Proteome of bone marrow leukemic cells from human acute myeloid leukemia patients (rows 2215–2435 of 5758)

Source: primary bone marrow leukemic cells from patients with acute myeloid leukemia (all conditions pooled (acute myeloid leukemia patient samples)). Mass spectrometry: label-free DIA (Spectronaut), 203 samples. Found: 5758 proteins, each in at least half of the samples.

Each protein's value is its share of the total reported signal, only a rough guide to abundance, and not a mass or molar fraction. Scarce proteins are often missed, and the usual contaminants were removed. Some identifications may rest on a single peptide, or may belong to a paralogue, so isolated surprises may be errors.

{"rank": 2215, "gene": "ERGIC3", "accession": "Q9Y282", "amount (ppm)": 31, "found in": "197/203"}
{"rank": 2216, "gene": "ENOPH1", "accession": "Q9UHY7", "amount (ppm)": 31, "found in": "201/203"}
{"rank": 2217, "gene": "CKAP4", "accession": "Q07065", "amount (ppm)": 31, "found in": "202/203"}
{"rank": 2218, "gene": "SERPIND1", "accession": "P05546", "amount (ppm)": 31, "found in": "193/203"}
{"rank": 2219, "gene": "PIP4P2", "accession": "Q8N4L2", "amount (ppm)": 31, "found in": "185/203"}
{"rank": 2220, "gene": "LZIC", "accession": "Q8WZA0", "amount (ppm)": 31, "found in": "202/203"}
{"rank": 2221, "gene": "ARMC1", "accession": "Q9NVT9", "amount (ppm)": 31, "found in": "199/203"}
{"rank": 2222, "gene": "HACD3", "accession": "Q9P035", "amount (ppm)": 31, "found in": "201/203"}
{"rank": 2223, "gene": "TMEM179B", "accession": "Q7Z7N9", "amount (ppm)": 31, "found in": "182/203"}
{"rank": 2224, "gene": "RDH14", "accession": "Q9HBH5", "amount (ppm)": 31, "found in": "201/203"}
{"rank": 2225, "gene": "MSRA", "accession": "Q9UJ68", "amount (ppm)": 31, "found in": "202/203"}
{"rank": 2226, "gene": "FXR2", "accession": "P51116", "amount (ppm)": 31, "found in": "199/203"}
{"rank": 2227, "gene": "TOLLIP", "accession": "Q9H0E2", "amount (ppm)": 31, "found in": "202/203"}
{"rank": 2228, "gene": "SERPINB10", "accession": "P48595", "amount (ppm)": 31, "found in": "192/203"}
{"rank": 2229, "gene": "MRPS5", "accession": "P82675", "amount (ppm)": 31, "found in": "200/203"}
{"rank": 2230, "gene": "KDM1A", "accession": "O60341", "amount (ppm)": 31, "found in": "200/203"}
{"rank": 2231, "gene": "DPYD", "accession": "Q12882", "amount (ppm)": 31, "found in": "199/203"}
{"rank": 2232, "gene": "WDR5", "accession": "P61964", "amount (ppm)": 31, "found in": "202/203"}
{"rank": 2233, "gene": "PGAM5", "accession": "Q96HS1", "amount (ppm)": 31, "found in": "202/203"}
{"rank": 2234, "gene": "LARP1", "accession": "Q6PKG0", "amount (ppm)": 31, "found in": "201/203"}
{"rank": 2235, "gene": "NUBP1", "accession": "P53384", "amount (ppm)": 31, "found in": "200/203"}
{"rank": 2236, "gene": "EVL", "accession": "Q9UI08", "amount (ppm)": 31, "found in": "202/203"}
{"rank": 2237, "gene": "PNPT1", "accession": "Q8TCS8", "amount (ppm)": 31, "found in": "202/203"}
{"rank": 2238, "gene": "RFT1", "accession": "Q96AA3", "amount (ppm)": 31, "found in": "200/203"}
{"rank": 2239, "gene": "MEAF6", "accession": "Q9HAF1", "amount (ppm)": 31, "found in": "195/203"}
{"rank": 2240, "gene": "LIPA", "accession": "P38571", "amount (ppm)": 31, "found in": "201/203"}
{"rank": 2241, "gene": "SIRPA", "accession": "P78324", "amount (ppm)": 31, "found in": "199/203"}
{"rank": 2242, "gene": "OAS2", "accession": "P29728", "amount (ppm)": 31, "found in": "200/203"}
{"rank": 2243, "gene": "MTX1", "accession": "Q13505", "amount (ppm)": 31, "found in": "202/203"}
{"rank": 2244, "gene": "MRPL14", "accession": "Q6P1L8", "amount (ppm)": 31, "found in": "183/203"}
{"rank": 2245, "gene": "ITPR1", "accession": "Q14643", "amount (ppm)": 31, "found in": "202/203"}
{"rank": 2246, "gene": "UTRN", "accession": "P46939", "amount (ppm)": 31, "found in": "201/203"}
{"rank": 2247, "gene": "MRPL38", "accession": "Q96DV4", "amount (ppm)": 31, "found in": "203/203"}
{"rank": 2248, "gene": "GNAQ", "accession": "P50148", "amount (ppm)": 31, "found in": "201/203"}
{"rank": 2249, "gene": "SNX18", "accession": "Q96RF0", "amount (ppm)": 30, "found in": "203/203"}
{"rank": 2250, "gene": "CRYL1", "accession": "Q9Y2S2", "amount (ppm)": 30, "found in": "196/203"}
{"rank": 2251, "gene": "NEK7", "accession": "Q8TDX7", "amount (ppm)": 30, "found in": "195/203"}
{"rank": 2252, "gene": "GCDH", "accession": "Q92947", "amount (ppm)": 30, "found in": "198/203"}
{"rank": 2253, "gene": "UTP3", "accession": "Q9NQZ2", "amount (ppm)": 30, "found in": "198/203"}
{"rank": 2254, "gene": "MMP9", "accession": "P14780", "amount (ppm)": 30, "found in": "196/203"}
{"rank": 2255, "gene": "PIGK", "accession": "Q92643", "amount (ppm)": 30, "found in": "194/203"}
{"rank": 2256, "gene": "APOA1", "accession": "P02647", "amount (ppm)": 30, "found in": "198/203"}
{"rank": 2257, "gene": "CEACAM6", "accession": "P40199", "amount (ppm)": 30, "found in": "180/203"}
{"rank": 2258, "gene": "CARHSP1", "accession": "Q9Y2V2", "amount (ppm)": 30, "found in": "203/203"}
{"rank": 2259, "gene": "DPF2", "accession": "Q92785", "amount (ppm)": 30, "found in": "201/203"}
{"rank": 2260, "gene": "MMP8", "accession": "P22894", "amount (ppm)": 30, "found in": "180/203"}
{"rank": 2261, "gene": "LANCL2", "accession": "Q9NS86", "amount (ppm)": 30, "found in": "194/203"}
{"rank": 2262, "gene": "TRMT10C", "accession": "Q7L0Y3", "amount (ppm)": 30, "found in": "202/203"}
{"rank": 2263, "gene": "PRMT5", "accession": "O14744", "amount (ppm)": 30, "found in": "202/203"}
{"rank": 2264, "gene": "FAM120A", "accession": "Q9NZB2", "amount (ppm)": 30, "found in": "203/203"}
{"rank": 2265, "gene": "COA3", "accession": "Q9Y2R0", "amount (ppm)": 30, "found in": "192/203"}
{"rank": 2266, "gene": "ROCK1", "accession": "Q13464", "amount (ppm)": 30, "found in": "200/203"}
{"rank": 2267, "gene": "TOM1", "accession": "O60784", "amount (ppm)": 30, "found in": "203/203"}
{"rank": 2268, "gene": "ADISSP", "accession": "Q9GZN8", "amount (ppm)": 30, "found in": "189/203"}
{"rank": 2269, "gene": "DENR", "accession": "O43583", "amount (ppm)": 30, "found in": "202/203"}
{"rank": 2270, "gene": "PRKRA", "accession": "O75569", "amount (ppm)": 30, "found in": "203/203"}
{"rank": 2271, "gene": "ENPP4", "accession": "Q9Y6X5", "amount (ppm)": 30, "found in": "202/203"}
{"rank": 2272, "gene": "RAB4A", "accession": "P20338", "amount (ppm)": 30, "found in": "200/203"}
{"rank": 2273, "gene": "ISYNA1", "accession": "Q9NPH2", "amount (ppm)": 30, "found in": "196/203"}
{"rank": 2274, "gene": "NFS1", "accession": "Q9Y697", "amount (ppm)": 30, "found in": "203/203"}
{"rank": 2275, "gene": "IDI1", "accession": "Q13907", "amount (ppm)": 30, "found in": "201/203"}
{"rank": 2276, "gene": "TOMM22", "accession": "Q9NS69", "amount (ppm)": 30, "found in": "202/203"}
{"rank": 2277, "gene": "ZNF638", "accession": "Q14966", "amount (ppm)": 30, "found in": "200/203"}
{"rank": 2278, "gene": "RPIA", "accession": "P49247", "amount (ppm)": 30, "found in": "202/203"}
{"rank": 2279, "gene": "DCTD", "accession": "P32321", "amount (ppm)": 30, "found in": "183/203"}
{"rank": 2280, "gene": "TARDBP", "accession": "Q13148", "amount (ppm)": 30, "found in": "202/203"}
{"rank": 2281, "gene": "NDUFAB1", "accession": "O14561", "amount (ppm)": 30, "found in": "185/203"}
{"rank": 2282, "gene": "ZC3H18", "accession": "Q86VM9", "amount (ppm)": 30, "found in": "200/203"}
{"rank": 2283, "gene": "SH3GLB2", "accession": "Q9NR46", "amount (ppm)": 30, "found in": "202/203"}
{"rank": 2284, "gene": "COPS4", "accession": "Q9BT78", "amount (ppm)": 30, "found in": "202/203"}
{"rank": 2285, "gene": "UBAP2L", "accession": "Q14157", "amount (ppm)": 30, "found in": "203/203"}
{"rank": 2286, "gene": "NUP43", "accession": "Q8NFH3", "amount (ppm)": 30, "found in": "201/203"}
{"rank": 2287, "gene": "GSTM2", "accession": "P28161", "amount (ppm)": 30, "found in": "192/203"}
{"rank": 2288, "gene": "SMPD4", "accession": "Q9NXE4", "amount (ppm)": 29, "found in": "202/203"}
{"rank": 2289, "gene": "HLA-H", "accession": "P01893", "amount (ppm)": 29, "found in": "169/203"}
{"rank": 2290, "gene": "HAT1", "accession": "O14929", "amount (ppm)": 29, "found in": "193/203"}
{"rank": 2291, "gene": "RHOT1", "accession": "Q8IXI2", "amount (ppm)": 29, "found in": "203/203"}
{"rank": 2292, "gene": "HEATR1", "accession": "Q9H583", "amount (ppm)": 29, "found in": "203/203"}
{"rank": 2293, "gene": "C6orf120", "accession": "Q7Z4R8", "amount (ppm)": 29, "found in": "191/203"}
{"rank": 2294, "gene": "NEDD4L", "accession": "Q96PU5", "amount (ppm)": 29, "found in": "194/203"}
{"rank": 2295, "gene": "AP1G2", "accession": "O75843", "amount (ppm)": 29, "found in": "201/203"}
{"rank": 2296, "gene": "PSTPIP2", "accession": "Q9H939", "amount (ppm)": 29, "found in": "202/203"}
{"rank": 2297, "gene": "PLRG1", "accession": "O43660", "amount (ppm)": 29, "found in": "199/203"}
{"rank": 2298, "gene": "HTRA2", "accession": "O43464", "amount (ppm)": 29, "found in": "202/203"}
{"rank": 2299, "gene": "TRNT1", "accession": "Q96Q11", "amount (ppm)": 29, "found in": "202/203"}
{"rank": 2300, "gene": "EIF2A", "accession": "Q9BY44", "amount (ppm)": 29, "found in": "198/203"}
{"rank": 2301, "gene": "SIPA1", "accession": "Q96FS4", "amount (ppm)": 29, "found in": "203/203"}
{"rank": 2302, "gene": "APOO", "accession": "Q9BUR5", "amount (ppm)": 29, "found in": "197/203"}
{"rank": 2303, "gene": "PABPC4", "accession": "Q13310", "amount (ppm)": 29, "found in": "203/203"}
{"rank": 2304, "gene": "VKORC1L1", "accession": "Q8N0U8", "amount (ppm)": 29, "found in": "193/203"}
{"rank": 2305, "gene": "EML3", "accession": "Q32P44", "amount (ppm)": 29, "found in": "201/203"}
{"rank": 2306, "gene": "TPP2", "accession": "P29144", "amount (ppm)": 29, "found in": "202/203"}
{"rank": 2307, "gene": "FES", "accession": "P07332", "amount (ppm)": 29, "found in": "202/203"}
{"rank": 2308, "gene": "NADK2", "accession": "Q4G0N4", "amount (ppm)": 29, "found in": "202/203"}
{"rank": 2309, "gene": "MRPL13", "accession": "Q9BYD1", "amount (ppm)": 29, "found in": "203/203"}
{"rank": 2310, "gene": "PAM16", "accession": "Q9Y3D7", "amount (ppm)": 29, "found in": "198/203"}
{"rank": 2311, "gene": "KTN1", "accession": "Q86UP2", "amount (ppm)": 29, "found in": "203/203"}
{"rank": 2312, "gene": "ZC3H11A", "accession": "O75152", "amount (ppm)": 29, "found in": "202/203"}
{"rank": 2313, "gene": "GALNT7", "accession": "Q86SF2", "amount (ppm)": 29, "found in": "198/203"}
{"rank": 2314, "gene": "MRPS14", "accession": "O60783", "amount (ppm)": 29, "found in": "195/203"}
{"rank": 2315, "gene": "MACROD1", "accession": "Q9BQ69", "amount (ppm)": 29, "found in": "157/203"}
{"rank": 2316, "gene": "CCDC47", "accession": "Q96A33", "amount (ppm)": 29, "found in": "202/203"}
{"rank": 2317, "gene": "CDC40", "accession": "O60508", "amount (ppm)": 29, "found in": "200/203"}
{"rank": 2318, "gene": "NXF1", "accession": "Q9UBU9", "amount (ppm)": 29, "found in": "202/203"}
{"rank": 2319, "gene": "ATG3", "accession": "Q9NT62", "amount (ppm)": 29, "found in": "201/203"}
{"rank": 2320, "gene": "ALOX5", "accession": "P09917", "amount (ppm)": 29, "found in": "199/203"}
{"rank": 2321, "gene": "PTGES2", "accession": "Q9H7Z7", "amount (ppm)": 29, "found in": "203/203"}
{"rank": 2322, "gene": "GLUL", "accession": "P15104", "amount (ppm)": 29, "found in": "184/203"}
{"rank": 2323, "gene": "STAG1", "accession": "Q8WVM7", "amount (ppm)": 29, "found in": "201/203"}
{"rank": 2324, "gene": "DDX27", "accession": "Q96GQ7", "amount (ppm)": 29, "found in": "201/203"}
{"rank": 2325, "gene": "NUP37", "accession": "Q8NFH4", "amount (ppm)": 29, "found in": "198/203"}
{"rank": 2326, "gene": "CTSH", "accession": "P09668", "amount (ppm)": 29, "found in": "190/203"}
{"rank": 2327, "gene": "C11orf68", "accession": "Q9H3H3", "amount (ppm)": 29, "found in": "198/203"}
{"rank": 2328, "gene": "XAB2", "accession": "Q9HCS7", "amount (ppm)": 29, "found in": "201/203"}
{"rank": 2329, "gene": "ALG1", "accession": "Q9BT22", "amount (ppm)": 29, "found in": "201/203"}
{"rank": 2330, "gene": "METTL3", "accession": "Q86U44", "amount (ppm)": 29, "found in": "196/203"}
{"rank": 2331, "gene": "CHCHD2P9/CHCHD2", "accession": "Q5T1J5", "amount (ppm)": 29, "found in": "145/203"}
{"rank": 2332, "gene": "KLC1", "accession": "Q07866", "amount (ppm)": 29, "found in": "202/203"}
{"rank": 2333, "gene": "PTK2B", "accession": "Q14289", "amount (ppm)": 29, "found in": "201/203"}
{"rank": 2334, "gene": "APOD", "accession": "P05090", "amount (ppm)": 29, "found in": "195/203"}
{"rank": 2335, "gene": "EMC1", "accession": "Q8N766", "amount (ppm)": 29, "found in": "203/203"}
{"rank": 2336, "gene": "DGKZ", "accession": "Q13574", "amount (ppm)": 29, "found in": "201/203"}
{"rank": 2337, "gene": "TTLL12", "accession": "Q14166", "amount (ppm)": 29, "found in": "201/203"}
{"rank": 2338, "gene": "PFDN1", "accession": "O60925", "amount (ppm)": 29, "found in": "200/203"}
{"rank": 2339, "gene": "PREP", "accession": "P48147", "amount (ppm)": 29, "found in": "202/203"}
{"rank": 2340, "gene": "RRAS", "accession": "P10301", "amount (ppm)": 29, "found in": "202/203"}
{"rank": 2341, "gene": "RFC3", "accession": "P40938", "amount (ppm)": 29, "found in": "202/203"}
{"rank": 2342, "gene": "STX10", "accession": "O60499", "amount (ppm)": 29, "found in": "167/203"}
{"rank": 2343, "gene": "NUP133", "accession": "Q8WUM0", "amount (ppm)": 29, "found in": "201/203"}
{"rank": 2344, "gene": "RANBP2", "accession": "P49792", "amount (ppm)": 29, "found in": "203/203"}
{"rank": 2345, "gene": "POLE3", "accession": "Q9NRF9", "amount (ppm)": 29, "found in": "182/203"}
{"rank": 2346, "gene": "TCEAL3", "accession": "Q969E4", "amount (ppm)": 29, "found in": "202/203"}
{"rank": 2347, "gene": "HDDC3", "accession": "Q8N4P3", "amount (ppm)": 29, "found in": "190/203"}
{"rank": 2348, "gene": "CFDP1", "accession": "Q9UEE9", "amount (ppm)": 29, "found in": "192/203"}
{"rank": 2349, "gene": "SUPT5H", "accession": "O00267", "amount (ppm)": 29, "found in": "201/203"}
{"rank": 2350, "gene": "SERPINF1", "accession": "P36955", "amount (ppm)": 29, "found in": "181/203"}
{"rank": 2351, "gene": "NPTN", "accession": "Q9Y639", "amount (ppm)": 29, "found in": "199/203"}
{"rank": 2352, "gene": "NIPSNAP3B", "accession": "Q9BS92", "amount (ppm)": 28, "found in": "195/203"}
{"rank": 2353, "gene": "CPPED1", "accession": "Q9BRF8", "amount (ppm)": 28, "found in": "197/203"}
{"rank": 2354, "gene": "FAM3C", "accession": "Q92520", "amount (ppm)": 28, "found in": "202/203"}
{"rank": 2355, "gene": "MRPL47", "accession": "Q9HD33", "amount (ppm)": 28, "found in": "202/203"}
{"rank": 2356, "gene": "NDUFB9", "accession": "Q9Y6M9", "amount (ppm)": 28, "found in": "185/203"}
{"rank": 2357, "gene": "RMDN3", "accession": "Q96TC7", "amount (ppm)": 28, "found in": "203/203"}
{"rank": 2358, "gene": "TNFAIP8", "accession": "O95379", "amount (ppm)": 28, "found in": "201/203"}
{"rank": 2359, "gene": "MRPL24", "accession": "Q96A35", "amount (ppm)": 28, "found in": "200/203"}
{"rank": 2360, "gene": "PES1", "accession": "O00541", "amount (ppm)": 28, "found in": "203/203"}
{"rank": 2361, "gene": "MCCC1", "accession": "Q96RQ3", "amount (ppm)": 28, "found in": "202/203"}
{"rank": 2362, "gene": "UTP14A", "accession": "Q9BVJ6", "amount (ppm)": 28, "found in": "202/203"}
{"rank": 2363, "gene": "RHOT2", "accession": "Q8IXI1", "amount (ppm)": 28, "found in": "202/203"}
{"rank": 2364, "gene": "VPS26B", "accession": "Q4G0F5", "amount (ppm)": 28, "found in": "202/203"}
{"rank": 2365, "gene": "GALNT2", "accession": "Q10471", "amount (ppm)": 28, "found in": "202/203"}
{"rank": 2366, "gene": "TP53RK", "accession": "Q96S44", "amount (ppm)": 28, "found in": "202/203"}
{"rank": 2367, "gene": "COX19", "accession": "Q49B96", "amount (ppm)": 28, "found in": "195/203"}
{"rank": 2368, "gene": "ANK1", "accession": "P16157", "amount (ppm)": 28, "found in": "198/203"}
{"rank": 2369, "gene": "SRP54", "accession": "P61011", "amount (ppm)": 28, "found in": "201/203"}
{"rank": 2370, "gene": "CAMK2G", "accession": "Q13555", "amount (ppm)": 28, "found in": "202/203"}
{"rank": 2371, "gene": "DDX24", "accession": "Q9GZR7", "amount (ppm)": 28, "found in": "202/203"}
{"rank": 2372, "gene": "FASN", "accession": "P49327", "amount (ppm)": 28, "found in": "203/203"}
{"rank": 2373, "gene": "VPS13C", "accession": "Q709C8", "amount (ppm)": 28, "found in": "203/203"}
{"rank": 2374, "gene": "MAP2K7", "accession": "O14733", "amount (ppm)": 28, "found in": "168/203"}
{"rank": 2375, "gene": "WDR46", "accession": "O15213", "amount (ppm)": 28, "found in": "200/203"}
{"rank": 2376, "gene": "TOP2A", "accession": "P11388", "amount (ppm)": 28, "found in": "198/203"}
{"rank": 2377, "gene": "PIGS", "accession": "Q96S52", "amount (ppm)": 28, "found in": "201/203"}
{"rank": 2378, "gene": "HDAC2", "accession": "Q92769", "amount (ppm)": 28, "found in": "202/203"}
{"rank": 2379, "gene": "CHMP1A", "accession": "Q9HD42", "amount (ppm)": 28, "found in": "201/203"}
{"rank": 2380, "gene": "LSM2", "accession": "Q9Y333", "amount (ppm)": 28, "found in": "201/203"}
{"rank": 2381, "gene": "AHDC1", "accession": "Q5TGY3", "amount (ppm)": 28, "found in": "151/203"}
{"rank": 2382, "gene": "MT-ND2", "accession": "P03891", "amount (ppm)": 28, "found in": "180/203"}
{"rank": 2383, "gene": "MOB3A", "accession": "Q96BX8", "amount (ppm)": 28, "found in": "197/203"}
{"rank": 2384, "gene": "VMP1", "accession": "Q96GC9", "amount (ppm)": 28, "found in": "202/203"}
{"rank": 2385, "gene": "OSBPL8", "accession": "Q9BZF1", "amount (ppm)": 28, "found in": "202/203"}
{"rank": 2386, "gene": "C2orf49", "accession": "Q9BVC5", "amount (ppm)": 28, "found in": "190/203"}
{"rank": 2387, "gene": "RRP9", "accession": "O43818", "amount (ppm)": 28, "found in": "202/203"}
{"rank": 2388, "gene": "SCLY", "accession": "Q96I15", "amount (ppm)": 28, "found in": "197/203"}
{"rank": 2389, "gene": "CPSF2", "accession": "Q9P2I0", "amount (ppm)": 28, "found in": "203/203"}
{"rank": 2390, "gene": "DYNLRB1", "accession": "Q9NP97", "amount (ppm)": 28, "found in": "199/203"}
{"rank": 2391, "gene": "SAP30", "accession": "O75446", "amount (ppm)": 28, "found in": "175/203"}
{"rank": 2392, "gene": "RBM22", "accession": "Q9NW64", "amount (ppm)": 28, "found in": "198/203"}
{"rank": 2393, "gene": "ARFGAP2", "accession": "Q8N6H7", "amount (ppm)": 28, "found in": "196/203"}
{"rank": 2394, "gene": "ABHD16A", "accession": "O95870", "amount (ppm)": 28, "found in": "201/203"}
{"rank": 2395, "gene": "DNAJC13", "accession": "O75165", "amount (ppm)": 28, "found in": "202/203"}
{"rank": 2396, "gene": "RABIF", "accession": "P47224", "amount (ppm)": 28, "found in": "196/203"}
{"rank": 2397, "gene": "SMARCB1", "accession": "Q12824", "amount (ppm)": 28, "found in": "199/203"}
{"rank": 2398, "gene": "IMP4", "accession": "Q96G21", "amount (ppm)": 28, "found in": "195/203"}
{"rank": 2399, "gene": "ARHGAP15", "accession": "Q53QZ3", "amount (ppm)": 28, "found in": "199/203"}
{"rank": 2400, "gene": "PM20D2", "accession": "Q8IYS1", "amount (ppm)": 28, "found in": "195/203"}
{"rank": 2401, "gene": "PSMB3", "accession": "P49720", "amount (ppm)": 28, "found in": "203/203"}
{"rank": 2402, "gene": "THOC3", "accession": "Q96J01", "amount (ppm)": 28, "found in": "197/203"}
{"rank": 2403, "gene": "DIAPH2", "accession": "O60879", "amount (ppm)": 28, "found in": "201/203"}
{"rank": 2404, "gene": "TP53BP1", "accession": "Q12888", "amount (ppm)": 28, "found in": "203/203"}
{"rank": 2405, "gene": "ARHGAP9", "accession": "Q9BRR9", "amount (ppm)": 28, "found in": "198/203"}
{"rank": 2406, "gene": "NCEH1", "accession": "Q6PIU2", "amount (ppm)": 28, "found in": "202/203"}
{"rank": 2407, "gene": "MAP2K5", "accession": "Q13163", "amount (ppm)": 28, "found in": "200/203"}
{"rank": 2408, "gene": "RRAGC", "accession": "Q9HB90", "amount (ppm)": 28, "found in": "203/203"}
{"rank": 2409, "gene": "RGS10", "accession": "O43665", "amount (ppm)": 28, "found in": "197/203"}
{"rank": 2410, "gene": "WDR70", "accession": "Q9NW82", "amount (ppm)": 28, "found in": "192/203"}
{"rank": 2411, "gene": "UBL4A", "accession": "P11441", "amount (ppm)": 28, "found in": "198/203"}
{"rank": 2412, "gene": "SRP72", "accession": "O76094", "amount (ppm)": 27, "found in": "203/203"}
{"rank": 2413, "gene": "CHP1", "accession": "Q99653", "amount (ppm)": 27, "found in": "202/203"}
{"rank": 2414, "gene": "ACOT9", "accession": "Q9Y305", "amount (ppm)": 27, "found in": "201/203"}
{"rank": 2415, "gene": "GNL1", "accession": "P36915", "amount (ppm)": 27, "found in": "201/203"}
{"rank": 2416, "gene": "PEX11B", "accession": "O96011", "amount (ppm)": 27, "found in": "202/203"}
{"rank": 2417, "gene": "TEX10", "accession": "Q9NXF1", "amount (ppm)": 27, "found in": "202/203"}
{"rank": 2418, "gene": "WRNIP1", "accession": "Q96S55", "amount (ppm)": 27, "found in": "201/203"}
{"rank": 2419, "gene": "NARS2", "accession": "Q96I59", "amount (ppm)": 27, "found in": "201/203"}
{"rank": 2420, "gene": "SPCS1", "accession": "Q9Y6A9", "amount (ppm)": 27, "found in": "175/203"}
{"rank": 2421, "gene": "TOE1", "accession": "Q96GM8", "amount (ppm)": 27, "found in": "202/203"}
{"rank": 2422, "gene": "UCHL3", "accession": "P15374", "amount (ppm)": 27, "found in": "200/203"}
{"rank": 2423, "gene": "HGSNAT", "accession": "Q68CP4", "amount (ppm)": 27, "found in": "198/203"}
{"rank": 2424, "gene": "PBRM1", "accession": "Q86U86", "amount (ppm)": 27, "found in": "202/203"}
{"rank": 2425, "gene": "SLC39A7", "accession": "Q92504", "amount (ppm)": 27, "found in": "200/203"}
{"rank": 2426, "gene": "SWAP70", "accession": "Q9UH65", "amount (ppm)": 27, "found in": "200/203"}
{"rank": 2427, "gene": "HTRA3", "accession": "P83110", "amount (ppm)": 27, "found in": "195/203"}
{"rank": 2428, "gene": "SEC24D", "accession": "O94855", "amount (ppm)": 27, "found in": "198/203"}
{"rank": 2429, "gene": "SREK1", "accession": "Q8WXA9", "amount (ppm)": 27, "found in": "201/203"}
{"rank": 2430, "gene": "NSUN2", "accession": "Q08J23", "amount (ppm)": 27, "found in": "203/203"}
{"rank": 2431, "gene": "PIK3R1", "accession": "P27986", "amount (ppm)": 27, "found in": "201/203"}
{"rank": 2432, "gene": "CLCN7", "accession": "P51798", "amount (ppm)": 27, "found in": "198/203"}
{"rank": 2433, "gene": "ITGA5", "accession": "P08648", "amount (ppm)": 27, "found in": "198/203"}
{"rank": 2434, "gene": "PDCL3", "accession": "Q9H2J4", "amount (ppm)": 27, "found in": "197/203"}
{"rank": 2435, "gene": "UMPS", "accession": "P11172", "amount (ppm)": 27, "found in": "203/203"}